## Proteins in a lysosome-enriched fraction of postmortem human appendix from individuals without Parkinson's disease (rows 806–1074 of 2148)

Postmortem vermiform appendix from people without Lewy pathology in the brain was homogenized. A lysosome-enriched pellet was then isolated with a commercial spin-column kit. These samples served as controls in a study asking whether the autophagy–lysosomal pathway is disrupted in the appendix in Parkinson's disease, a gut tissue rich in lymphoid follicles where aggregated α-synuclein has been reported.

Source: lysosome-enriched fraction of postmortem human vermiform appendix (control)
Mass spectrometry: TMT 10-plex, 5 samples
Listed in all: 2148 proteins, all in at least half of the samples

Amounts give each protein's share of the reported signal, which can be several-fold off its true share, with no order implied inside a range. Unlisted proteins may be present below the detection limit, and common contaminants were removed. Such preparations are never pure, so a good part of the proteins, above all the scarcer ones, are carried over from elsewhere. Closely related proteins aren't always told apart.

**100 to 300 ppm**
ABCA8, ATP-binding cassette sub-family A member 8 isoform 4
ACADM, Medium-chain specific acyl-CoA dehydrogenase, mitochondrial; usual location: mitochondrion
ACAT1, Acetyl-CoA acetyltransferase, mitochondrial; usual location: mitochondrion
ACP2, Lysosomal acid phosphatase; usual location: lysosome
ADAM10, disintegrin and metalloproteinase domain-containing protein 10 isoform X1
AFG3L2, Mitochondrial inner membrane m-AAA protease component AFG3L2; usual location: mitochondrion
AHCY, Adenosylhomocysteinase; usual location: cytoplasm and melanosome
AHNAK2, Protein AHNAK2; usual location: nucleus
AIP, AH receptor-interacting protein; usual location: cytoplasm
AK3, GTP:AMP phosphotransferase AK3, mitochondrial; usual location: mitochondrion
ALDH6A1, Methylmalonate-semialdehyde/malonate-semialdehyde dehydrogenase [acylating], mitochondrial; usual location: mitochondrion
AMBP, Protein AMBP; usual location: secreted and endoplasmic reticulum
AP1M1, AP-1 complex subunit mu-1; usual location: Golgi and cytoplasmic vesicle
AP2A2, AP-2 complex subunit alpha-2; usual location: cell membrane and membrane
AP3B1, AP-3 complex subunit beta-1 isoform X2
AP3D1, AP-3 complex subunit delta-1 isoform 4
APEH, acylamino-acid-releasing enzyme isoform X8
APOC2, Apolipoprotein C-II; usual location: secreted
APOC3, Apolipoprotein C-III; usual location: secreted
ARF6, ADP-ribosylation factor 6; usual location: cytoplasm and cytosol
ARHGEF1, Rho guanine nucleotide exchange factor 1; usual location: cytoplasm and membrane
ARL8B, ADP-ribosylation factor-like protein 8B; usual location: late endosome membrane and lysosome
ASPN, Asporin; usual location: secreted and extracellular space
ATIC, bifunctional purine biosynthesis protein PURH isoform X1
ATP2A3, Sarcoplasmic/endoplasmic reticulum calcium ATPase 3; usual location: nucleus and endoplasmic reticulum
ATP5IF1, ATPase inhibitor, mitochondrial; usual location: mitochondrion
ATP5PO, ATP synthase peripheral stalk subunit OSCP, mitochondrial; usual location: mitochondrion
ATP6V0A1, V-type proton ATPase 116 kDa subunit a isoform 1 isoform 24
ATP6V0D1, V-type proton ATPase subunit d 1 isoform X1
ATP6V1E1, V-type proton ATPase subunit E 1; usual location: apical cell membrane and cytoplasmic vesicle
BANF1, Barrier-to-autointegration factor; usual location: nucleus and chromosome
BCAM, Basal cell adhesion molecule; usual location: cell membrane
BCHE, Cholinesterase; usual location: secreted
BIN1, Myc box-dependent-interacting protein 1; usual location: nucleus and cytoplasm
BLVRB, Flavin reductase (NADPH); usual location: cytoplasm
BSG, Basigin; usual location: melanosome and cell membrane
BST1, ADP-ribosyl cyclase/cyclic ADP-ribose hydrolase 2 isoform X1
CAPRIN1, Caprin-1; usual location: cytoplasm and cytoplasmic ribonucleoprotein granule
CD2, T-cell surface antigen CD2; usual location: cell membrane
CD247, T-cell surface glycoprotein CD3 zeta chain; usual location: cell membrane
CD40, tumor necrosis factor receptor superfamily member 5 isoform X2
CD46, Membrane cofactor protein; usual location: cytoplasmic vesicle and secretory vesicle
CD48, CD48 antigen isoform X1
CD55, complement decay-accelerating factor isoform X1
CD58, lymphocyte function-associated antigen 3 isoform X1
CD5L, CD5 antigen-like; usual location: secreted and cytoplasm
CEACAM7, Cell adhesion molecule CEACAM7; usual location: cell membrane and apical cell membrane
CES1, Liver carboxylesterase 1; usual location: endoplasmic reticulum and cytoplasm
CHMP2A, Charged multivesicular body protein 2a; usual location: late endosome membrane and nucleus
CHMP2B, Charged multivesicular body protein 2b; usual location: cytoplasm and cytosol
CISD2, CDGSH iron-sulfur domain-containing protein 2; usual location: endoplasmic reticulum and mitochondrion
CMA1, Chymase; usual location: secreted and cytoplasmic granule
CMPK1, UMP-CMP kinase; usual location: nucleus and cytoplasm
CNN2, Calponin-2
COL6A3, collagen alpha-3(VI) chain isoform X3
COPS2, COP9 signalosome complex subunit 2; usual location: cytoplasm and nucleus
CORO1B, Coronin-1B; usual location: cytoplasm and cytoskeleton
COX5B, Cytochrome c oxidase subunit 5B, mitochondrial; usual location: mitochondrion
CPT2, Carnitine O-palmitoyltransferase 2, mitochondrial; usual location: mitochondrion
CRIP1, Cysteine-rich protein 1
CSTB, Cystatin-B; usual location: cytoplasm and nucleus
CUL2, Cullin-2; usual location: nucleus
CYB5A, Cytochrome b5; usual location: endoplasmic reticulum and microsome membrane
CYBRD1, Plasma membrane ascorbate-dependent reductase CYBRD1; usual location: cell membrane and apical cell membrane
CYCS, Cytochrome c; usual location: mitochondrion
CYFIP1, cytoplasmic FMR1-interacting protein 1 isoform f
CYRIB, CYFIP-related Rac1 interactor B; usual location: membrane and mitochondrion
DAD1, Dolichyl-diphosphooligosaccharide--protein glycosyltransferase subunit DAD1; usual location: endoplasmic reticulum
DDB1, DNA damage-binding protein 1; usual location: cytoplasm and nucleus
DNAJC3, dnaJ homolog subfamily C member 3 isoform X3
DNPEP, Aspartyl aminopeptidase; usual location: cytoplasm
DOCK2, Dedicator of cytokinesis protein 2; usual location: endomembrane system and cytoplasm
DUOX2, dual oxidase 2 precursor
DYNC1LI2, cytoplasmic dynein 1 light intermediate chain 2 isoform X1
EEF1D, elongation factor 1-delta isoform X3
EIF2S2, eukaryotic translation initiation factor 2 subunit 2 isoform 3
EIF3B, eukaryotic translation initiation factor 3 subunit B isoform X2
EIF3E, Eukaryotic translation initiation factor 3 subunit E; usual location: cytoplasm and nucleus
EIF3F, Eukaryotic translation initiation factor 3 subunit F; usual location: cytoplasm
EIF3G, Eukaryotic translation initiation factor 3 subunit G; usual location: cytoplasm and nucleus
EIF3H, Eukaryotic translation initiation factor 3 subunit H; usual location: cytoplasm
EIF3L, Eukaryotic translation initiation factor 3 subunit L; usual location: cytoplasm
ELMO1, Engulfment and cell motility protein 1; usual location: cytoplasm and cell membrane
ELOB, Elongin-B; usual location: nucleus
EML1, echinoderm microtubule-associated protein-like 1 isoform 4
ENO2, Gamma-enolase; usual location: cytoplasm and cell membrane
EPS15, epidermal growth factor receptor substrate 15 isoform X4
ERLIN1, Erlin-1; usual location: endoplasmic reticulum
ETFA, Electron transfer flavoprotein subunit alpha, mitochondrial; usual location: mitochondrion
EVI2B, Protein EVI2B; usual location: membrane
F11R, junctional adhesion molecule A isoform 8 precursor
FKBP5, Peptidyl-prolyl cis-trans isomerase FKBP5; usual location: cytoplasm and nucleus
GART, Trifunctional purine biosynthetic protein adenosine-3
GBP2, Guanylate-binding protein 2; usual location: cytoplasmic vesicle membrane and Golgi
GDI1, Rab GDP dissociation inhibitor alpha; usual location: cytoplasm and Golgi
GFPT1, Glutamine--fructose-6-phosphate aminotransferase [isomerizing] 1
GGT1, Glutathione hydrolase 1 proenzyme; usual location: cell membrane
GGT5, Glutathione hydrolase 5 proenzyme; usual location: membrane
GLO1, Lactoylglutathione lyase
GNAI3, Guanine nucleotide-binding protein G(i) subunit alpha-3; usual location: cytoplasm and cell membrane
GPNMB, transmembrane glycoprotein NMB isoform X4
GPX4, phospholipid hydroperoxide glutathione peroxidase isoform C
GRB2, Growth factor receptor-bound protein 2; usual location: nucleus and cytoplasm
GSS, Glutathione synthetase
GSTM2, Glutathione S-transferase Mu 2; usual location: cytoplasm
HADHB, Trifunctional enzyme subunit beta, mitochondrial; usual location: mitochondrion and endoplasmic reticulum
HDGF, hepatoma-derived growth factor isoform X1
HEBP1, Heme-binding protein 1; usual location: cytoplasm
HK2, hexokinase-2 isoform X3
HLA-C, HLA class I histocompatibility antigen, C alpha chain; usual location: cell membrane and endoplasmic reticulum
HLA-DQA1, HLA class II histocompatibility antigen, DQ alpha 1 chain; usual location: cell membrane and endoplasmic reticulum
HLA-DRB1, HLA class II histocompatibility antigen, DRB1 beta chain; usual location: cell membrane and endoplasmic reticulum
HNRNPD, Heterogeneous nuclear ribonucleoprotein D0; usual location: nucleus and cytoplasm
HNRNPDL, Heterogeneous nuclear ribonucleoprotein D-like; usual location: nucleus and cytoplasm
HNRNPF, Heterogeneous nuclear ribonucleoprotein F; usual location: nucleus and nucleoplasm
HNRNPL, heterogeneous nuclear ribonucleoprotein L isoform X4
HSD17B10, 3-hydroxyacyl-CoA dehydrogenase type-2; usual location: mitochondrion
HSD17B11, Estradiol 17-beta-dehydrogenase 11; usual location: endoplasmic reticulum and lipid droplet
HSD17B4, peroxisomal multifunctional enzyme type 2 isoform 7
IARS2, Isoleucine--tRNA ligase, mitochondrial; usual location: mitochondrion
ICAM1, Intercellular adhesion molecule 1; usual location: membrane
IFI30, Gamma-interferon-inducible lysosomal thiol reductase; usual location: secreted and lysosome
IPO5, Importin-5; usual location: cytoplasm and nucleus
ITGA2, Integrin alpha-2; usual location: membrane
ITGB4, Integrin beta-4; usual location: cell membrane and cell junction
ITGB5, integrin beta-5 isoform X2
ITIH4, Inter-alpha-trypsin inhibitor heavy chain H4; usual location: secreted
JAM3, Junctional adhesion molecule C; usual location: cell membrane and cell junction
KARS1, Lysine--tRNA ligase; usual location: cytoplasm and cytosol
KLC1, Kinesin light chain 1; usual location: cell projection and growth cone
LIMS1, LIM and senescent cell antigen-like-containing domain protein 1; usual location: cell junction and focal adhesion
LNPEP, Leucyl-cystinyl aminopeptidase; usual location: cell membrane and secreted
LRRFIP1, Leucine-rich repeat flightless-interacting protein 1; usual location: nucleus and cytoplasm
LY75, Lymphocyte antigen 75; usual location: membrane
LYZ, Lysozyme C; usual location: secreted
MAPK1, Mitogen-activated protein kinase 1; usual location: cytoplasm and cytoskeleton
MS4A1, B-lymphocyte antigen CD20; usual location: cell membrane
MT-CO2, Cytochrome c oxidase subunit 2; usual location: mitochondrion
MX1, Interferon-induced GTP-binding protein Mx1; usual location: cytoplasm and endoplasmic reticulum
MYL9, Myosin regulatory light polypeptide 9; usual location: cytoplasm and cytoskeleton
MYO1A, Unconventional myosin-Ia
MYO1G, unconventional myosin-Ig isoform X2
NAPG, Gamma-soluble NSF attachment protein; usual location: membrane and Golgi
NDUFA10, NADH dehydrogenase [ubiquinone] 1 alpha subcomplex subunit 10 mitochondrial isoform 3
NDUFC2, NADH dehydrogenase [ubiquinone] 1 subunit C2; usual location: mitochondrion
NDUFS1, NADH-ubiquinone oxidoreductase 75 kDa subunit, mitochondrial; usual location: mitochondrion
NEDD8, Ubiquitin-like protein NEDD8; usual location: nucleus
NHERF1, Na(+)/H(+) exchange regulatory cofactor NHE-RF1; usual location: cytoplasm and apical cell membrane
NIPSNAP2, Protein NipSnap homolog 2; usual location: mitochondrion
NONO, Non-POU domain-containing octamer-binding protein; usual location: nucleus and nucleolus
NOS2, Nitric oxide synthase, inducible; usual location: cytoplasm and cytosol
NUDC, Nuclear migration protein nudC; usual location: cytoplasm and cytoskeleton
OGN, Mimecan; usual location: secreted and extracellular space
OPTN, Optineurin; usual location: cytoplasm and perinuclear region
OSBP, Oxysterol-binding protein 1; usual location: cytoplasm and cytosol
PAFAH1B1, platelet-activating factor acetylhydrolase IB subunit alpha isoform X1
PAK2, Serine/threonine-protein kinase PAK 2; usual location: cytoplasm and nucleus
PALLD, palladin isoform X6
PCBD1, Pterin-4-alpha-carbinolamine dehydratase; usual location: cytoplasm and nucleus
PDGFRB, platelet-derived growth factor receptor beta isoform 2
PDHB, Pyruvate dehydrogenase E1 component subunit beta, mitochondrial; usual location: mitochondrion
PDLIM3, PDZ and LIM domain protein 3 isoform c
PDLIM7, PDZ and LIM domain protein 7; usual location: cytoplasm and cytoskeleton
PEA15, Astrocytic phosphoprotein PEA-15; usual location: cytoplasm
PEPD, Xaa-Pro dipeptidase
PFDN2, Prefoldin subunit 2; usual location: nucleus and cytoplasm
PFDN6, Prefoldin subunit 6
PGM2, Phosphopentomutase; usual location: cytoplasm and cytosol
PGM5, Phosphoglucomutase-like protein 5; usual location: cell junction and adherens junction
PICALM, phosphatidylinositol-binding clathrin assembly protein isoform X30
PITPNB, Phosphatidylinositol transfer protein beta isoform; usual location: Golgi and endoplasmic reticulum
PKM, Pyruvate kinase PKM; usual location: cytoplasm and nucleus
PLBD1, Phospholipase B-like 1; usual location: lysosome
PLIN1, Perilipin-1; usual location: endoplasmic reticulum and lipid droplet
PPP3CA, Protein phosphatase 3 catalytic subunit alpha; usual location: cytoplasm and cell membrane
PRDX5, Peroxiredoxin-5, mitochondrial; usual location: mitochondrion and cytoplasm
PREP, Prolyl endopeptidase; usual location: cytoplasm
PRKACA, cAMP-dependent protein kinase catalytic subunit alpha; usual location: cytoplasm and cell membrane
PRKCD, Protein kinase C delta type; usual location: cytoplasm and perinuclear region
PRMT1, protein arginine N-methyltransferase 1 isoform X2
PSMA2, Proteasome subunit alpha type-2; usual location: cytoplasm and nucleus
PSMA3, Proteasome subunit alpha type-3; usual location: cytoplasm and nucleus
PSMA5, Proteasome subunit alpha type-5; usual location: cytoplasm and nucleus
PSMB1, Proteasome subunit beta type-1; usual location: cytoplasm and nucleus
PSMB8, Proteasome subunit beta type-8; usual location: cytoplasm and nucleus
PSMC4, 26S proteasome regulatory subunit 6B; usual location: cytoplasm and nucleus
PSMD12, 26S proteasome non-ATPase regulatory subunit 12
PSMD13, 26S proteasome non-ATPase regulatory subunit 13
PSMD14, 26S proteasome non-ATPase regulatory subunit 14
PSMD6, 26S proteasome non-ATPase regulatory subunit 6
PTGES3, Prostaglandin E synthase 3; usual location: cytoplasm
PTMA, Prothymosin alpha; usual location: nucleus
PURA, Transcriptional activator protein Pur-alpha; usual location: nucleus
RAB1B, ras-related protein Rab-1B isoform X1
RAB27A, Ras-related protein Rab-27A; usual location: membrane and melanosome
RAB5B, Ras-related protein Rab-5B; usual location: cell membrane and early endosome membrane
RAB5C, Ras-related protein Rab-5C; usual location: cell membrane and early endosome membrane
RO60, RNA-binding protein RO60; usual location: cytoplasm
ROCK1, Rho-associated protein kinase 1; usual location: cytoplasm and cytoskeleton
RPL10, Large ribosomal subunit protein uL16; usual location: cytoplasm
RPL18, Large ribosomal subunit protein eL18; usual location: cytoplasm and cytosol
RPL26, Large ribosomal subunit protein uL24; usual location: cytoplasm
RPL27, Large ribosomal subunit protein eL27; usual location: cytoplasm and cytosol
RPS20, Small ribosomal subunit protein uS10; usual location: cytoplasm
RPS6KA3, ribosomal protein S6 kinase alpha-3 isoform X9
RTCB, RNA-splicing ligase RtcB homolog; usual location: nucleus and cytoplasm
RTN3, Reticulon-3; usual location: endoplasmic reticulum and Golgi
S100A13, Protein S100-A13; usual location: cytoplasm and secreted
S100P, Protein S100-P; usual location: nucleus and cytoplasm
SAA2-SAA4, SAA2-SAA4 protein precursor
SARS1, Serine--tRNA ligase, cytoplasmic; usual location: cytoplasm and nucleus
SCN7A, Sodium channel protein type 7 subunit alpha; usual location: cell membrane
SDCBP, syntenin-1 isoform 5
SDHB, Succinate dehydrogenase [ubiquinone] iron-sulfur subunit, mitochondrial; usual location: mitochondrion
SEC11A, Signal peptidase complex catalytic subunit SEC11A; usual location: endoplasmic reticulum
SEC22B, Vesicle-trafficking protein SEC22b; usual location: endoplasmic reticulum and Golgi
SEC23A, protein transport protein Sec23A isoform X1
SEC23B, protein transport protein Sec23B isoform 2
SEC62, Translocation protein SEC62; usual location: endoplasmic reticulum
SERPINC1, antithrombin-III isoform 2
SERPING1, Plasma protease C1 inhibitor; usual location: secreted
SFN, 14-3-3 protein sigma; usual location: cytoplasm and nucleus
SLC16A1, Monocarboxylate transporter 1; usual location: cell membrane and basolateral cell membrane
SLC25A5, ADP/ATP translocase 2; usual location: mitochondrion and membrane
SLC2A1, Solute carrier family 2, facilitated glucose transporter member 1; usual location: cell membrane and melanosome
SLC2A3, Solute carrier family 2, facilitated glucose transporter member 3; usual location: cell membrane and perikaryon
SLC44A1, choline transporter-like protein 1 isoform X3
SMTN, smoothelin isoform g
SNX5, Sorting nexin-5; usual location: endosome and early endosome
SORBS1, Sorbin and SH3 domain-containing protein 1; usual location: cell junction and adherens junction
SPCS1, Signal peptidase complex subunit 1; usual location: endoplasmic reticulum
SRP9, Signal recognition particle 9 kDa protein; usual location: cytoplasm
SRPRA, signal recognition particle receptor subunit alpha isoform X1
SRSF2, Serine/arginine-rich splicing factor 2; usual location: nucleus and nucleoplasm
SSBP1, Single-stranded DNA-binding protein, mitochondrial; usual location: mitochondrion
STAB1, stabilin-1 isoform X8
STK26, Serine/threonine-protein kinase 26; usual location: cytoplasm and Golgi
STMN1, Stathmin; usual location: cytoplasm and cytoskeleton
STOML2, Stomatin-like protein 2, mitochondrial; usual location: cell membrane and mitochondrion
STX3, syntaxin-3 isoform X6
STX7, Syntaxin-7; usual location: early endosome membrane
STXBP1, syntaxin-binding protein 1 isoform c
SUB1, Activated RNA polymerase II transcriptional coactivator p15; usual location: nucleus
SUCLG1, Succinate--CoA ligase [ADP/GDP-forming] subunit alpha, mitochondrial; usual location: mitochondrion
SWAP70, Switch-associated protein 70; usual location: cytoplasm and cell membrane
SYPL1, synaptophysin-like protein 1 isoform k
TARDBP, TAR DNA-binding protein 43; usual location: nucleus and cytoplasm
TFF3, Trefoil factor 3; usual location: secreted and extracellular space
TMEM30A, Cell cycle control protein 50A; usual location: membrane and cell membrane
TNC, tenascin isoform X11
TOMM70, Mitochondrial import receptor subunit TOM70; usual location: mitochondrion
TPP2, Tripeptidyl-peptidase 2; usual location: cytoplasm and nucleus
TPPP3, Tubulin polymerization-promoting protein family member 3; usual location: cytoplasm and cytoskeleton
TRAP1, Heat shock protein 75 kDa, mitochondrial; usual location: mitochondrion
TTR, Transthyretin; usual location: secreted and cytoplasm
TUBA4A, Tubulin alpha-4A chain; usual location: cytoplasm and cytoskeleton
TWF2, Twinfilin-2; usual location: cytoplasm and cytoskeleton
TYMP, Thymidine phosphorylase
UBA6, ubiquitin-like modifier-activating enzyme 6 isoform X1
UBE2V1, Ubiquitin-conjugating enzyme E2 variant 1; usual location: nucleus
UGT2B17, UDP-glucuronosyltransferase 2B17; usual location: endoplasmic reticulum
UQCRH, cytochrome b-c1 complex subunit 6 mitochondrial isoform 3 precursor
VAMP8, Vesicle-associated membrane protein 8; usual location: lysosome and early endosome membrane
VAPB, Vesicle-associated membrane protein-associated protein B/C; usual location: endoplasmic reticulum
VCAN, Versican core protein; usual location: secreted and extracellular space
VPS29, Vacuolar protein sorting-associated protein 29; usual location: cytoplasm and membrane
WBP2, WW domain-binding protein 2; usual location: cytoplasm and nucleus
YARS1, Tyrosine--tRNA ligase, cytoplasmic; usual location: cytoplasm and nucleus
YKT6, synaptobrevin homolog YKT6 isoform X1